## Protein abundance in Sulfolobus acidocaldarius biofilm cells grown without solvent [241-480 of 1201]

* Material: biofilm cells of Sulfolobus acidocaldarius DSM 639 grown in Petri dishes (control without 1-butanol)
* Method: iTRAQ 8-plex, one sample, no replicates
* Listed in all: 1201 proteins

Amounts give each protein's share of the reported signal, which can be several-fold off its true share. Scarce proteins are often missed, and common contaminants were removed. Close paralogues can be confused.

| rank | gene name | name | amount (ppm) |
| --- | --- | --- | --- |
| 241 | Saci_0975 | Single-stranded DNA binding protein Ssb | 1200 |
| 242 | Saci_1210 | FHA domain-containing protein | 1200 |
| 243 | Saci_0641 | Peptidylprolyl isomerase | 1200 |
| 244 | rrp4 | Exosome complex component Rrp4 | 1200 |
| 245 | Saci_0910 | glutaminyl-tRNA synthase (glutamine-hydrolysing) | 1200 |
| 246 | Saci_0924 | Methylmalonyl-CoA mutase | 1200 |
| 247 | Saci_2337 | inositol-3-phosphate synthase | 1200 |
| 248 | Saci_1756 | uracil-DNA glycosylase | 1200 |
| 249 | rfcL | Replication factor C large subunit | 1100 |
| 250 | pheS | Phenylalanine--tRNA ligase alpha subunit | 1100 |
| 251 | argS | Arginine--tRNA ligase | 1100 |
| 252 | Saci_1357 | universal stress protein | 1100 |
| 253 | Saci_0790 | Transcriptional regulator, contains N-terminal RHH domain | 1100 |
| 254 | argH | Argininosuccinate lyase | 1100 |
| 255 | gltX | Glutamate--tRNA ligase | 1100 |
| 256 | Saci_0840 | carbon-nitrogen hydrolase family protein | 1100 |
| 257 | radA | DNA repair and recombination protein RadA | 1100 |
| 258 | Saci_1649 | DUF2299 domain-containing protein | 1100 |
| 259 | treH2 | Trehalase 2 | 1100 |
| 260 | Saci_0328 | Heterodisulfide reductase, subunit A, polyferredoxin | 1100 |
| 261 | agl3 | UDP-sulfoquinovose synthase | 1100 |
| 262 | purP | 5-formaminoimidazole-4-carboxamide-1-(beta)-D-ribofuranosyl 5'-monophosphate synthetase | 1100 |
| 263 | speE | Polyamine aminopropyltransferase | 1100 |
| 264 | Saci_0803 | DNA-binding protein | 1100 |
| 265 | Saci_1814 | 4-carboxy muconolactone decarboxylase | 1100 |
| 266 | Saci_2139 | CBS domain containing protein | 1100 |
| 267 | Saci_1069 | isovaleryl-CoA dehydrogenase | 1100 |
| 268 | Saci_0425 | gamma-glutamyltransferase | 1100 |
| 269 | Saci_0151 | D-glucosamine-6-phosphate 4-epimerase | 1100 |
| 270 | Saci_2293 | Fumarylacetoacetase-like hydrolase | 1100 |
| 271 | rpl30 | Large ribosomal subunit protein uL30 | 1100 |
| 272 | Saci_0981 | succinate dehydrogenase Fe-S protein subunit | 1100 |
| 273 | rps15 | Small ribosomal subunit protein uS15 | 1100 |
| 274 | Saci_0986 | Digeranylgeranylglycerophospholipid reductase | 1100 |
| 275 | Saci_0247 | glyoxylate reductase | 1100 |
| 276 | argX | Glutamate--LysW ligase ArgX | 1100 |
| 277 | Saci_1369 | phosphoserine transaminase | 1100 |
| 278 | herA | DNA double-strand break repair helicase HerA | 1100 |
| 279 | cdvB1 | Cell division protein B1 | 1100 |
| 280 | trpS | Tryptophan--tRNA ligase | 1100 |
| 281 | rps8 | Small ribosomal subunit protein uS8 | 1100 |
| 282 | Saci_0885 | gluconate/galactonate dehydratase | 1100 |
| 283 | aspC | Aspartate aminotransferase | 1100 |
| 284 | mpg1 | Putative mannose-1-phosphate guanyltransferase | 1100 |
| 285 | rps9 | Small ribosomal subunit protein uS9 | 1100 |
| 286 | atpE | A-type ATP synthase subunit E | 1100 |
| 287 | Saci_0558 | glutamine synthetase | 1100 |
| 288 | Saci_1020 | glyceraldehyde dehydrogenase (FAD-containing), large subunit | 1000 |
| 289 | panB | 3-methyl-2-oxobutanoate hydroxymethyltransferase | 1000 |
| 290 | Saci_1652 | Sulfur transfer protein involved in thiamine biosynthesis | 1000 |
| 291 | Saci_1242 | Transcriptional regulator, contains HTH domain | 1000 |
| 292 | Saci_1281 | GPN-loop GTPase 1 | 1000 |
| 293 | Saci_1767 | Fumarylacetoacetate hydrolase domain-containing protein 2 | 1000 |
| 294 | Saci_0802 | 3-hexulose-6- phosphate synthase | 1000 |
| 295 | rpl18e | Large ribosomal subunit protein eL18 | 1000 |
| 296 | Saci_0619 | galactosamine-1-phosphate N-acetyltransferase | 1000 |
| 297 | thiC | Phosphomethylpyrimidine synthase | 1000 |
| 298 | Saci_0639 | 5'-3' exoribonuclease | 1000 |
| 299 | Saci_0102 | TrmB family transcriptional regulator | 1000 |
| 300 | lysY | [LysW]-L-2-aminoadipate/[LysW]-L-glutamate phosphate reductase | 1000 |
| 301 | Saci_0236 | Arc-type protein | 1000 |
| 302 | Saci_1515 | Zn finger protein | 1000 |
| 303 | Saci_0024 | Cysteine desulfurase | 1000 |
| 304 | Saci_0791 | protein-disulfide reductase (acceptor) | 1000 |
| 305 | trmJ | tRNA (cytidine-2'-O-)-methyltransferase TrmJ | 1000 |
| 306 | Saci_0710 | FAD-dependent dehydrogenase | 990 |
| 307 | Saci_1121 | acetyl-CoA C-acetyltransferase | 990 |
| 308 | rpo7 | DNA-directed RNA polymerase subunit Rpo7 | 990 |
| 309 | Saci_0980 | succinate dehydrogenase subunit C | 990 |
| 310 | Saci_1615 | Conserved protein | 980 |
| 311 | Saci_1877 | CRISPR-Cas system related protein, RAMP superfamily Cas6 group | 980 |
| 312 | Saci_1645 | succinyl- diaminopimelate desuccinylase | 970 |
| 313 | Saci_2247 | aerobic carbon monoxide dehydrogenase, large chain | 970 |
| 314 | Saci_2168 | amidase | 970 |
| 315 | Saci_0444 | Iron-sulfur cluster carrier protein | 970 |
| 316 | Saci_2307 | 2-oxoacid oxidoreductase (ferredoxin), subunit beta | 960 |
| 317 | Saci_2278 | protein deglycase | 960 |
| 318 | rpo3 | DNA-directed RNA polymerase subunit Rpo3 | 960 |
| 319 | rpl24e | Large ribosomal subunit protein eL24 | 960 |
| 320 | Saci_1805 | Small-conductance mechanosensitive channel | 950 |
| 321 | Saci_1773 | Conserved Archaeal protein | 950 |
| 322 | Saci_1024 | peptidase Do | 940 |
| 323 | ftsY | Signal recognition particle receptor FtsY | 930 |
| 324 | Saci_0799 | Small nuclear ribonucleoprotein (snRNP) homolog | 930 |
| 325 | Saci_1539 | archaeal lysine methyltransferase 4 | 930 |
| 326 | Saci_1414 | 4-hydroxy-3-polyprenylbenzoate decarboxylase | 930 |
| 327 | Saci_1661 | Carboxypeptidase Taq | 930 |
| 328 | Saci_2209 | acetyl-CoA C-acetyltransferase | 920 |
| 329 | Saci_1104 | 3-oxoacyl-[acyl-carrier-protein] reductase | 920 |
| 330 | Saci_1690 | alcohol dehydrogenase | 920 |
| 331 | cca | CCA-adding enzyme | 910 |
| 332 | Saci_0817 | DNA polymerase sliding clamp 2 | 910 |
| 333 | fau-1 | Probable ribonuclease FAU-1 | 910 |
| 334 | Saci_0510 | Conserved conjugative plasmid protein | 910 |
| 335 | Saci_1219 | Sugar-specific transcriptional regulator TrmB | 910 |
| 336 | Saci_1413 | threonine synthase | 910 |
| 337 | Saci_1106 | putative esterase | 910 |
| 338 | Saci_1765 | ABC-type oligopeptide transport system, ATPase component | 900 |
| 339 | Saci_1018 | Inactivated Zn-dependent protease, component of TldD/TldE system | 900 |
| 340 | Saci_1517 | Conserved protein | 900 |
| 341 | Saci_1834 | DsrE/DsrF/DrsH-like family peroxiredoxin | 890 |
| 342 | ppcA | Phosphoenolpyruvate carboxylase | 890 |
| 343 | Saci_2077 | Immunoprotective extracellular, immunoglobulin-like protein | 880 |
| 344 | lysS | Lysine--tRNA ligase | 880 |
| 345 | Saci_2268 | Selenophosphate synthase | 880 |
| 346 | Saci_0706 | adenylosuccinate lyase | 870 |
| 347 | Saci_1400 | Conserved protein | 870 |
| 348 | Saci_0299 | D-lactate dehydrogenase (acceptor) | 870 |
| 349 | Saci_1340 | RNA-binding protein involved in rRNA processing | 870 |
| 350 | upp | Uracil phosphoribosyltransferase | 870 |
| 351 | Saci_1389 | FeS cluster assembly protein SufB | 870 |
| 352 | cutB | Glyceraldehyde dehydrogenase medium chain | 860 |
| 353 | rps4 | Small ribosomal subunit protein uS4 | 860 |
| 354 | rpl24 | Large ribosomal subunit protein uL24 | 850 |
| 355 | Saci_1351 | Conserved protein | 840 |
| 356 | Saci_1079 | aldose 1-dehydrogenase | 840 |
| 357 | Saci_1703 | glucose-1-phosphate thymidylyltransferase | 830 |
| 358 | Saci_1472 | DUF711 domain-containing protein | 830 |
| 359 | Saci_1830 | alpha/beta hydrolase | 830 |
| 360 | Saci_1503 | DUF2192 domain-containing protein | 830 |
| 361 | Saci_0747 | 6-phospho-3-hexuloisomerase | 830 |
| 362 | Saci_0660 | Small nuclear ribonucleoprotein (snRNP) homolog | 830 |
| 363 | Saci_0979 | succinate dehydrogenase subunit D | 830 |
| 364 | Saci_1366 | Conserved protein | 830 |
| 365 | Saci_0919 | Carbon monoxide dehydrogenase subunit G | 830 |
| 366 | Saci_0424 | hexokinase | 830 |
| 367 | Saci_0402 | asparaginase | 830 |
| 368 | Saci_1218 | Ribosome associated protein L45A | 820 |
| 369 | rpl2 | Large ribosomal subunit protein uL2 | 820 |
| 370 | Saci_0029 | Ferredoxin--NADP reductase 1 | 810 |
| 371 | Saci_2042 | 5-oxoprolinase (ATP-hydrolysing), subunit B | 810 |
| 372 | Saci_1842 | RecB-like nuclease fused to coiled-coil domain | 800 |
| 373 | Saci_2316 | Iron-sulfur subunit of oxidoreductase, membrane associated | 800 |
| 374 | Saci_1391 | CopG like RHH domain containing DNA-binding protein | 800 |
| 375 | Saci_0672 | ABC transporter family E ATP-binding protein | 800 |
| 376 | Saci_1837 | alanine/aspartate transaminase | 800 |
| 377 | Saci_0658 | PAC2 family proteasome assembly chaperone 2 | 800 |
| 378 | Saci_0543 | N-carbamoylsarcosine amidase | 790 |
| 379 | Saci_0310 | lipoyl(octanoyl) transferase | 790 |
| 380 | Saci_1120 | OB-fold domain and Zn-ribbon containing protein, possible acyl-CoA-binding protein | 790 |
| 381 | Saci_0273 | bifunctional hydroxymethylpyrimidine kinase/phosphomethylpyrimidine kinase | 790 |
| 382 | Saci_2149 | Fumarylacetoacetase-like protein | 790 |
| 383 | Saci_1248 | Conserved protein | 780 |
| 384 | ilvD | Dihydroxy-acid dehydratase | 780 |
| 385 | Saci_1812 | RHH/CopG DNA binding protein | 780 |
| 386 | Saci_1071 | acyl-CoA dehydrogenase | 780 |
| 387 | Saci_2090 | Rieske Fe-S protein | 780 |
| 388 | Saci_0458 | Bifunctional phosphopantothenoylcysteine decarboxylase/Phosphopantothenate-cysteine ligase | 770 |
| 389 | Saci_2353 | thiamine phosphate synthase | 770 |
| 390 | Saci_1161 | Maltose-specific transcriptional activator | 770 |
| 391 | Saci_1486 | beta-ribofuranosylphenol 5'-phosphate synthase | 770 |
| 392 | Saci_2363 | threonine-tRNA ligase | 770 |
| 393 | Saci_2342 | NADH dehydrogenase subunit I | 770 |
| 394 | Saci_0989 | ICC-like phosphoesterase | 770 |
| 395 | Saci_2349 | Six-hairpin glycosidase-like protein, contains thioredoxin domain | 760 |
| 396 | Saci_1738 | aldehyde dehydrogenase | 760 |
| 397 | Saci_1541 | archaetidylinositol phosphate synthase | 760 |
| 398 | Saci_0335 | TusA-like sulfurtransferase | 760 |
| 399 | tbp | TATA-box-binding protein | 760 |
| 400 | Saci_1216 | DUF2258 domain-containing protein | 750 |
| 401 | Saci_2298 | acetate-CoA ligase | 750 |
| 402 | Saci_0949 | 4-phosphopantoate-beta-alanine ligase | 750 |
| 403 | Saci_0566 | Small lysine rich protein, conserved in crenarchaea | 740 |
| 404 | Saci_2288 | acetyl-CoA C-acetyltransferase | 740 |
| 405 | rps13 | Small ribosomal subunit protein uS13 | 740 |
| 406 | Saci_0709 | adenylosuccinate synthase | 740 |
| 407 | psmB2 | Proteasome subunit beta 2 | 730 |
| 408 | thrS-cat | Threonine--tRNA ligase catalytic subunit | 730 |
| 409 | Saci_0977 | von Willebrand factor type A | 730 |
| 410 | Saci_0925 | hypoxanthine phosphoribosyltransferase | 730 |
| 411 | Saci_1469 | 30S ribosomal protein S19e | 720 |
| 412 | rpl18 | Large ribosomal subunit protein uL18 | 720 |
| 413 | Saci_2276 | Hydrogenase maturation factor | 720 |
| 414 | Saci_0602 | HAD family hydrolase | 720 |
| 415 | Saci_2366 | glucose-1-phosphate thymidylyl transferase | 710 |
| 416 | Saci_0714 | ATP adenylyltransferase | 710 |
| 417 | Saci_0260 | acetyl-CoA carboxylase | 710 |
| 418 | Saci_0767 | transcription elongation factor NusA | 710 |
| 419 | Saci_0020 | UPF0284 protein Saci_0020 | 700 |
| 420 | Saci_2199 | Uncharacterized protein | 700 |
| 421 | Saci_1407 | GAD-like transcriptional regulator | 700 |
| 422 | rps11 | Small ribosomal subunit protein uS11 | 700 |
| 423 | Saci_0827 | 5-methyltetrahydropteroyltriglutamate-homocysteine S-methyltransferase | 700 |
| 424 | mre11 | DNA double-strand break repair protein Mre11 | 700 |
| 425 | Saci_1109 | 3-hydroxyacyl-CoA dehydrogenase | 700 |
| 426 | Saci_0731 | AsnC family transcriptional regulator | 690 |
| 427 | Saci_1027 | ABC-type multidrug transport system, ATPase component | 690 |
| 428 | Saci_2372 | ornithine cyclodeaminase | 680 |
| 429 | Saci_2348 | DUF2175 domain-containing protein | 680 |
| 430 | Saci_0446 | Biofilm-regulating transcriptional regulator | 680 |
| 431 | Saci_1585 | radical SAM protein | 680 |
| 432 | rpl5 | Large ribosomal subunit protein uL5 | 680 |
| 433 | Saci_0199 | 3-oxoacyl-[acyl- carrier- protein] reductase | 680 |
| 434 | Saci_0221 | Molybdenum cofactor biosynthesis protein B | 680 |
| 435 | Saci_1252 | Uncharacterized protein Saci_1252 | 670 |
| 436 | Saci_1838 | glyceraldehyde dehydrogenase (FAD-containing) | 670 |
| 437 | rps27e | Small ribosomal subunit protein eS27 | 670 |
| 438 | Saci_0098 | caldariellaquinol oxidase (H+-transporting) | 670 |
| 439 | Saci_1234 | RmlC-like cupin domain superfamily protein | 670 |
| 440 | Saci_2317 | type II secretion system protein E | 660 |
| 441 | Saci_0135 | carbonyl reductase (NADPH) | 660 |
| 442 | Saci_1648 | pyruvate kinase | 660 |
| 443 | Saci_1201 | glycogen synthase (glycosyl-transferring) | 660 |
| 444 | dys | Probable deoxyhypusine synthase | 660 |
| 445 | Saci_0194 | TusA-like domain-containing protein | 650 |
| 446 | Saci_1191 | 5-(carboxyamino)imidazole ribonucleotide synthase | 650 |
| 447 | rpl22 | Large ribosomal subunit protein uL22 | 650 |
| 448 | Saci_1014 | amino-acid transaminase | 650 |
| 449 | nusA | Probable transcription termination protein NusA | 650 |
| 450 | tfb | Transcription initiation factor IIB | 650 |
| 451 | rps2 | Small ribosomal subunit protein uS2 | 650 |
| 452 | Saci_0414 | GMP synthase (glutamine-hydrolysing), subunit B | 650 |
| 453 | Saci_0422 | Glucose-1-phosphate uridyltransferase | 650 |
| 454 | Saci_0922 | Small heat shock protein hsp20 family | 650 |
| 455 | lig | DNA ligase | 640 |
| 456 | Saci_1023 | threonine synthase | 640 |
| 457 | Saci_0973 | molybdopterin molybdotransferase | 640 |
| 458 | rps17 | Small ribosomal subunit protein uS17 | 640 |
| 459 | Saci_2287 | ferredoxin-NAD+ reductase | 640 |
| 460 | Saci_1038 | ABC transporter substrate-binding protein | 630 |
| 461 | cdc6-2 | ORC1-type DNA replication protein 2 | 630 |
| 462 | Saci_1508 | Protein Saci_1508 | 630 |
| 463 | rpl21e | Large ribosomal subunit protein eL21 | 630 |
| 464 | Saci_0612 | Ribosome maturation protein SDO1 | 630 |
| 465 | Saci_0929 | adenosinetriphosphatase (CDC48 family) | 630 |
| 466 | Saci_0410 | L-threonine 3-dehydrogenase | 630 |
| 467 | Saci_1969 | OB-fold domain and Zn-ribbon containing protein, possible acyl-CoA-binding protein | 630 |
| 468 | Saci_1478 | Zn finger protein | 630 |
| 469 | Saci_1611 | amidophosphoribosyltransferase | 620 |
| 470 | Saci_1507 | branched-chain-amino-acid transaminase | 620 |
| 471 | Saci_1317 | 3'-phosphate/5'-hydroxy nucleic acid ligase | 620 |
| 472 | Saci_1504 | Conserved protein | 620 |
| 473 | Saci_1417 | pyruvate, water dikinase | 620 |
| 474 | proS | Proline--tRNA ligase | 610 |
| 475 | Saci_0720 | Nicotinamide-nucleotide adenylyltransferase 2 | 610 |
| 476 | Saci_1116 | carboxylesterase | 610 |
| 477 | Saci_1122 | 3-(methylthio)propionyl-CoA ligase | 610 |
| 478 | thrB | Homoserine kinase | 610 |
| 479 | pyrG | CTP synthase | 610 |
| 480 | Saci_0547 | nicotinate-nucleotide diphosphorylase (carboxylating) | 610 |